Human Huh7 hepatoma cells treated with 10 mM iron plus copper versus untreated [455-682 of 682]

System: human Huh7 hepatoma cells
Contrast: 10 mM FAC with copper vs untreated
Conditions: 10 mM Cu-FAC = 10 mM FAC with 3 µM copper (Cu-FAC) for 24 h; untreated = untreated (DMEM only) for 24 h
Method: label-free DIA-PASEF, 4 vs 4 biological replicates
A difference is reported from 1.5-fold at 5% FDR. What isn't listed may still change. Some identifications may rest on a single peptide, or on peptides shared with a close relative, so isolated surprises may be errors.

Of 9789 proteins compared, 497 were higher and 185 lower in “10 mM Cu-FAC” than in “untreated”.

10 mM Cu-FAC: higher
COQ4  1.9×, 4/4 agree, q=0.0003
LINC02872  1.9×, 4/4 agree, q=0.004
SLC30A1  1.8×, 4/4 agree, q=4e-06
JKAMP  1.8×, 4/4 agree, q=0.02
RNF149  1.8×, 4/4 agree, q=4e-07
MAP1LC3A  1.8×, 4/4 agree, q=1e-05
CDH6  1.8×, 4/4 agree, q=0.001
ACVR1B  1.8×, 4/4 agree, q=0.0002
NID1  1.8×, 4/4 agree, q=2e-06
PTP4A3  1.8×, 4/4 agree, q=0.006
TNFRSF19  1.8×, 4/4 agree, q=8e-05
TNFAIP3  1.8×, 4/4 agree, q=3e-06
SLC4A2  1.8×, 4/4 agree, q=2e-06
TSPAN9  1.8×, 4/4 agree, q=2e-06
CLDN2  1.8×, 4/4 agree, q=0.0001
IFRD1  1.8×, 4/4 agree, q=1e-05
PTGFRN  1.8×, 4/4 agree, q=3e-06
TMEM268  1.8×, 4/4 agree, q=0.0006
PTPRF  1.8×, 4/4 agree, q=0.003
TSPAN4  1.8×, 4/4 agree, q=8e-05
MATN3  1.8×, 4/4 agree, q=0.0002
ENPP2  1.8×, 4/4 agree, q=0.0006
GABARAP  1.8×, 4/4 agree, q=2e-06
MBP  1.8×, 4/4 agree, q=6e-05
PSAP  1.8×, 4/4 agree, q=1e-05
HAVCR1  1.8×, 4/4 agree, q=0.0002
LPAR6  1.8×, 4/4 agree, q=0.001
CSF1  1.8×, 4/4 agree, q=0.02
PLAU  1.8×, 4/4 agree, q=0.0003
SORL1  1.8×, 4/4 agree, q=5e-06
ORAI2  1.8×, 4/4 agree, q=0.0007
SPRED2  1.8×, 4/4 agree, q=0.006
ENPP5  1.8×, 4/4 agree, q=8e-05
ANTXR2  1.8×, 4/4 agree, q=1e-05
DLK1  1.8×, 4/4 agree, q=0.006
OVOL2  1.8×, 4/4 agree, q=0.02
SEMA4C  1.8×, 4/4 agree, q=3e-05
MAN2A2  1.8×, 4/4 agree, q=1e-06
SYT7  1.8×, 4/4 agree, q=5e-06
TGFB2  1.7×, 4/4 agree, q=0.0002
CPE  1.7×, 4/4 agree, q=0.0002
PDK1  1.7×, 4/4 agree, q=4e-06
ICAM1  1.7×, 4/4 agree, q=8e-06
TMEM176A  1.7×, 4/4 agree, q=0.0005
TYRO3  1.7×, 4/4 agree, q=5e-06
DAGLA  1.7×, 4/4 agree, q=1e-05
IFNAR2  1.7×, 4/4 agree, q=1e-05
IGF2R  1.7×, 4/4 agree, q=2e-07
SLC43A1  1.7×, 4/4 agree, q=2e-06
KCT2  1.7×, 4/4 agree, q=0.0001
UBB/UBC  1.7×, 4/4 agree, q=8e-05
FBXL5  1.7×, 4/4 agree, q=0.001
PCDHB3  1.7×, 4/4 agree, q=2e-05
RNF19B  1.7×, 4/4 agree, q=0.01
FBLN1  1.7×, 4/4 agree, q=0.0005
CALCOCO1  1.7×, 4/4 agree, q=1e-06
FOSL2  1.7×, 4/4 agree, q=0.001
ANGPTL2  1.7×, 4/4 agree, q=0.0003
PTPRJ  1.7×, 4/4 agree, q=2e-05
RHBDF2  1.7×, 4/4 agree, q=0.0005
TGOLN2  1.7×, 4/4 agree, q=4e-06
SLC7A1  1.7×, 4/4 agree, q=1e-05
STOML1  1.7×, 4/4 agree, q=0.0003
TNFRSF10A  1.7×, 4/4 agree, q=7e-07
PRLR  1.7×, 4/4 agree, q=0.0004
SESN2  1.7×, 4/4 agree, q=7e-05
SLC39A1  1.7×, 4/4 agree, q=0.0002
CACHD1  1.7×, 4/4 agree, q=0.002
LRG1  1.7×, 4/4 agree, q=1e-05
MMP14  1.7×, 4/4 agree, q=0.0001
CALCOCO2  1.7×, 4/4 agree, q=1e-06
GJB1  1.7×, 4/4 agree, q=0.007
CERK  1.7×, 4/4 agree, q=2e-05
C1QTNF3  1.7×, 4/4 agree, q=0.01
ABLIM3  1.7×, 4/4 agree, q=0.0001
DNAJB9  1.7×, 4/4 agree, q=2e-05
UGT8  1.7×, 3/3 agree, q=0.02
LAMA5  1.7×, 4/4 agree, q=2e-05
FCGRT  1.7×, 4/4 agree, q=2e-05
ZDHHC14  1.7×, 4/4 agree, q=0.007
VANGL1  1.7×, 4/4 agree, q=2e-05
SYTL1  1.7×, 4/4 agree, q=0.02
ADGRA3  1.7×, 4/4 agree, q=3e-05
ADGRD1  1.7×, 4/4 agree, q=0.0001
DCBLD2  1.7×, 4/4 agree, q=1e-05
MYOF  1.7×, 4/4 agree, q=8e-05
CCR1  1.7×, 4/4 agree, q=0.001
SLCO2A1  1.7×, 4/4 agree, q=0.009
PVALEF  1.7×, 4/4 agree, q=0.008
LPIN1  1.7×, 4/4 agree, q=4e-05
STEAP3  1.7×, 4/4 agree, q=1e-05
PCSK1N  1.7×, 4/4 agree, q=0.004
RCAN1  1.7×, 4/4 agree, q=0.0001
IGFBP5  1.7×, 4/4 agree, q=0.01
TFE3  1.7×, 4/4 agree, q=4e-05
BACE1  1.7×, 4/4 agree, q=0.0003
TGFB1  1.7×, 4/4 agree, q=0.002
BMP1  1.7×, 4/4 agree, q=5e-05
TMEM106B  1.7×, 4/4 agree, q=1e-06
CLCN6  1.7×, 4/4 agree, q=3e-05
SULF2  1.6×, 4/4 agree, q=8e-05
ZSCAN18  1.6×, 4/4 agree, q=0.02
SIK1  1.6×, 4/4 agree, q=0.002
FSTL1  1.6×, 4/4 agree, q=0.0006
PDGFRB  1.6×, 4/4 agree, q=0.003
NBPF7P  1.6×, 4/4 agree, q=0.03
SERPINA5  1.6×, 4/4 agree, q=8e-06
CERS1  1.6×, 4/4 agree, q=0.0005
ZDHHC12  1.6×, 4/4 agree, q=0.004
AGRN  1.6×, 4/4 agree, q=0.0003
CIDEB  1.6×, 4/4 agree, q=0.007
GABARAPL2  1.6×, 4/4 agree, q=7e-05
MAGEF1  1.6×, 4/4 agree, q=0.009
ZDHHC21  1.6×, 4/4 agree, q=0.009
PROM1  1.6×, 4/4 agree, q=4e-07
SLC43A3  1.6×, 4/4 agree, q=0.002
PARM1  1.6×, 4/4 agree, q=0.005
PIP4P1  1.6×, 4/4 agree, q=7e-06
CHIC2  1.6×, 4/4 agree, q=0.0004
B2M  1.6×, 4/4 agree, q=3e-06
CYB561A3  1.6×, 4/4 agree, q=0.04
SDCBP  1.6×, 4/4 agree, q=1e-05
MYL6B  1.6×, 4/4 agree, q=1e-06
SERINC3  1.6×, 4/4 agree, q=7e-06
COCH  1.6×, 4/4 agree, q=0.0007
MARK4  1.6×, 4/4 agree, q=0.04
JAK1  1.6×, 4/4 agree, q=4e-06
VANGL2  1.6×, 4/4 agree, q=0.0003
LUM  1.6×, 4/4 agree, q=8e-05
RRAD  1.6×, 4/4 agree, q=0.0008
LNX2  1.6×, 4/4 agree, q=0.0001
FAM241B  1.6×, 4/4 agree, q=2e-05
MDK  1.6×, 4/4 agree, q=0.0006
CLDN1  1.6×, 4/4 agree, q=2e-05
CNNM4  1.6×, 4/4 agree, q=2e-06
THBS4  1.6×, 4/4 agree, q=0.001
FAM234A  1.6×, 4/4 agree, q=1e-05
ADAMTS1  1.6×, 4/4 agree, q=8e-05
CCN1  1.6×, 4/4 agree, q=0.0006
HABP2  1.6×, 4/4 agree, q=0.002
RASSF9  1.6×, 4/4 agree, q=0.008
SERINC1  1.6×, 4/4 agree, q=1e-05
GOLGA7  1.6×, 4/4 agree, q=5e-06
PLEK  1.6×, 4/4 agree, q=0.006
PDGFC  1.6×, 4/4 agree, q=0.009
SPOCK2  1.6×, 4/4 agree, q=0.0006
NID2  1.6×, 4/4 agree, q=0.002
CST3  1.6×, 4/4 agree, q=0.0002
PLPP3  1.6×, 4/4 agree, q=6e-06
UNC5B  1.6×, 4/4 agree, q=0.0005
STX3  1.6×, 4/4 agree, q=6e-07
B4GALT2  1.6×, 4/4 agree, q=0.001
SERPINA10  1.6×, 4/4 agree, q=0.0002
CHST13  1.6×, 4/4 agree, q=1e-06
EPCAM  1.6×, 4/4 agree, q=5e-06
HLA-B  1.6×, 4/4 agree, q=0.005
OCLN  1.6×, 4/4 agree, q=4e-06
LRRC8A  1.6×, 4/4 agree, q=7e-06
MMP16  1.6×, 4/4 agree, q=0.0009
DGAT2  1.6×, 4/4 agree, q=0.02
SLC7A2  1.6×, 4/4 agree, q=6e-06
C7orf33  1.6×, 4/4 agree, q=0.003
HTRA1  1.6×, 4/4 agree, q=0.01
SMPD1  1.6×, 4/4 agree, q=6e-05
FRMD6  1.6×, 4/4 agree, q=0.001
RIOK3  1.6×, 4/4 agree, q=0.0004
B4GALT6  1.6×, 4/4 agree, q=0.002
ADGRG6  1.6×, 4/4 agree, q=1e-06
OSER1  1.6×, 4/4 agree, q=0.02
FTHL17  1.6×, 4/4 agree, q=0.003
CLEC3B  1.6×, 4/4 agree, q=0.02
ADIPOR2  1.6×, 4/4 agree, q=0.007
ORAI1  1.6×, 4/4 agree, q=7e-05
SEMA3D  1.5×, 4/4 agree, q=0.001
SV2A  1.5×, 4/4 agree, q=0.001
ACVR1  1.5×, 4/4 agree, q=0.0001
DMTN  1.5×, 4/4 agree, q=4e-05
MFSD1  1.5×, 4/4 agree, q=0.0002
MNT  1.5×, 4/4 agree, q=0.0001
RAB9A  1.5×, 4/4 agree, q=6e-06
FAM171A1  1.5×, 4/4 agree, q=5e-05
MOSPD3  1.5×, 4/4 agree, q=0.01
IGFBP2  1.5×, 4/4 agree, q=0.0009
PIK3IP1  1.5×, 4/4 agree, q=0.03
SLC30A10  1.5×, 4/4 agree, q=0.0002
NOTCH1  1.5×, 4/4 agree, q=0.0008
MSN  1.5×, 4/4 agree, q=0.004
BIN2  1.5×, 4/4 agree, q=0.02
CRISPLD2  1.5×, 4/4 agree, q=0.01
EFEMP1  1.5×, 4/4 agree, q=0.004
SLC67A1  1.5×, 4/4 agree, q=0.0001
PLAAT3  1.5×, 4/4 agree, q=0.0003
COL6A1  1.5×, 4/4 agree, q=0.0004
SLC41A1  1.5×, 4/4 agree, q=0.03
DAB2  1.5×, 4/4 agree, q=4e-05
NRG1  1.5×, 4/4 agree, q=0.005
STAP2  1.5×, 4/4 agree, q=0.0007
NFE2L2  1.5×, 4/4 agree, q=0.002
C11orf24  1.5×, 4/4 agree, q=0.006
SELENOP  1.5×, 4/4 agree, q=0.002
EFCAB14  1.5×, 4/4 agree, q=0.0004
SLC2A6  1.5×, 4/4 agree, q=0.0002
CMIP  1.5×, 4/4 agree, q=6e-05
RELB  1.5×, 4/4 agree, q=6e-06
CTSL  1.5×, 4/4 agree, q=0.0002
RNF141  1.5×, 4/4 agree, q=8e-06
OPTN  1.5×, 4/4 agree, q=1e-05
LRP5  1.5×, 4/4 agree, q=2e-05
DCBLD1  1.5×, 4/4 agree, q=0.001
C4A  1.5×, 4/4 agree, q=0.002
HRG  1.5×, 4/4 agree, q=0.004
CTSH  1.5×, 4/4 agree, q=5e-05
STX6  1.5×, 4/4 agree, q=0.001
GLT8D1  1.5×, 4/4 agree, q=1e-05
SLC39A3  1.5×, 4/4 agree, q=0.003
LSR  1.5×, 4/4 agree, q=2e-06
MPZL2  1.5×, 4/4 agree, q=9e-05
ZNF468  1.5×, 4/4 agree, q=0.04
SRXN1  1.5×, 4/4 agree, q=4e-06
AEBP1  1.5×, 4/4 agree, q=0.006
OLFM2  1.5×, 4/4 agree, q=0.0001
CLDN6  1.5×, 4/4 agree, q=2e-06
FZD6  1.5×, 4/4 agree, q=0.03
NAALAD2  1.5×, 4/4 agree, q=9e-06
OLFML3  1.5×, 4/4 agree, q=0.0004
TPRG1L  1.5×, 4/4 agree, q=5e-05
ZDHHC8  1.5×, 4/4 agree, q=0.05
KMT5C  1.5×, 4/4 agree, q=0.007